Title: Chlorocebus sabaeus PPWD1 Peptidylprolyl isomerase domain and WD repeat containing 1

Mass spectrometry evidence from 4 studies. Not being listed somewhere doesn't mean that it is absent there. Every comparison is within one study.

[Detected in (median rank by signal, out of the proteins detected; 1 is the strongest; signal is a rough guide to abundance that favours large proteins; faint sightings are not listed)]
Vero E6 cells | no. 1100 of 5100 (2 studies, 610 to 1500)
Vero E6 cells (Chlorocebus sabaeus with Severe acute respiratory syndrome coronavirus 2) | no. 2100 of 4400 (3 studies, 640 to 3000)
COS-7 cells | no. 4200 of 7900 (1 study)